## ISW1 (ISWI chromatin-remodeling complex ATPase ISW1) in Saccharomyces cerevisiae

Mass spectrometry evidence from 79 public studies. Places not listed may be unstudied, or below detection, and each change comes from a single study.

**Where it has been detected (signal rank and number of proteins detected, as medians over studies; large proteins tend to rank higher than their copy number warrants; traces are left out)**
- cultured cells	rank 1100 of 3200 (67 studies, middle half 770 to 1500)
- meiotic cells	rank 1300 of 2600 (1 study)
- colonies	rank 1600 of 2500 (1 study)

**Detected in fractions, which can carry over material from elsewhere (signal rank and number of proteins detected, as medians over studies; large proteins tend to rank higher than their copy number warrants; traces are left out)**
- cultured cells, chromatin	rank 15 of 4300 (2 studies, 6 to 24)
- cultured cells, pellet fraction (high molecular weight complexes)	rank 67 of 830 (1 study)
- cultured cells, nucleus	rank 310 of 3400 (2 studies, 120 to 500)
- cultured cells, crude membranes	rank 360 of 3500 (1 study)
- cultured cells, carbonate-washed membranes	rank 680 of 2900 (1 study)
- cultured cells, 24,000 g pellet	rank 770 of 3400 (1 study)
- cultured cells, 78,000 g pellet	rank 720 of 2800 (1 study)
- cultured cells, 12,000 g pellet	rank 900 of 3600 (1 study)
- cultured cells, 6,000 g pellet	rank 1100 of 4000 (1 study)
- cultured cells, 3,000 g pellet	rank 1100 of 3900 (1 study)

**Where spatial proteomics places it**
- nucleus	yeast cells

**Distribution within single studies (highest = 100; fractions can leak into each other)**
- fractions of cultured cells: 3,000 g pellet 100, 24,000 g pellet 96, 6,000 g pellet 87, 1,000 g pellet 81, down to cytosol 17

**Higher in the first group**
- 37 °C for 30 min then recovery at 25 °C vs 25 °C [soluble fraction of Saccharomyces cerevisiae cultures]: 1.7-fold (n=3)
- 42 °C for 30 min then recovery at 25 °C vs 25 °C [soluble fraction of Saccharomyces cerevisiae cultures]: 2-fold (n=3)

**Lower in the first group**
- 46 °C for 30 min vs 25 °C [soluble fraction of Saccharomyces cerevisiae cultures]: 11-fold (n=3)
- Zeocin vs untreated, in wild-type cells [chromatin fraction of alpha-factor G1-arrested Saccharomyces cerevisiae cells]: 3.2-fold (n=3)
- ethanol vs glucose as carbon source, wild type [Saccharomyces cerevisiae cells]: 1.8-fold (n=4)

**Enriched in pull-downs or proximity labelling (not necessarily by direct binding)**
- Sgo1-6His-3Flag pull-down vs untagged control [affinity purifications of Sgo1-6His-3Flag from Saccharomyces cerevisiae cells arrested in benomyl vs affinity purifications from Saccharomyces cerevisiae cells arrested in benomyl]: quantified only in wild-type Sgo1 (n=3)
- Taf2-Flag pull-down vs untagged strain [anti-FLAG pull-downs from Saccharomyces cerevisiae cells]: 4.8-fold (n=3)
- Sgo1-FLAG pull-down vs untagged control [anti-FLAG pull-downs of Sgo1-6His-3FLAG from benomyl-arrested Saccharomyces cerevisiae cells vs anti-FLAG pull-downs of untagged Sgo1 from benomyl-arrested Saccharomyces cerevisiae cells]: 2.2-fold (n=5)

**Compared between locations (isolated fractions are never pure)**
- pellet vs supernatant fraction, unstressed [high-speed sedimentation fractions of cross-linked lysate of Saccharomyces cerevisiae cells expressing Myc-tagged Tpk3]: 1.5-fold higher (n=3)

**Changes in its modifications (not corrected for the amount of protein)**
- S760 phosphorylation (P38144): starvation vs exponential growth [Saccharomyces cerevisiae BY4741 cells]: 3.9-fold lower (n=2)
- T694 phosphorylation (P38144): rapamycin for 1 h vs untreated, in npr1 deletion cells [Saccharomyces cerevisiae cells grown in synthetic dextrose complete medium]: 2.3-fold higher (n=3)
- T694 phosphorylation (P38144): nitrogen starvation vs exponential growth, wild type [Saccharomyces cerevisiae wild-type cells grown in synthetic dextrose complete medium]: 2.4-fold higher (n=6)
- T792 phosphorylation (P38144): nitrogen starvation vs exponential growth, wild type [Saccharomyces cerevisiae wild-type cells grown in synthetic dextrose complete medium]: 5.2-fold higher (n=6)